## Saal1 Protein SAAL1 in Rattus norvegicus

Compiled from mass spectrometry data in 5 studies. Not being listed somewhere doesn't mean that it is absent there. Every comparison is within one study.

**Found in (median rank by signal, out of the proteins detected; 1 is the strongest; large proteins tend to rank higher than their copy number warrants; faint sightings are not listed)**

  PC12 cells	rank 2200 of 3900 (1 study)
  testis	rank 3200 of 5600 (1 study)
  cultured neuronal cells	rank 4000 of 6300 (1 study)
  heart	rank 4400 of 6700 (1 study)
  INS-1E cells	rank 6000 of 10000 (1 study)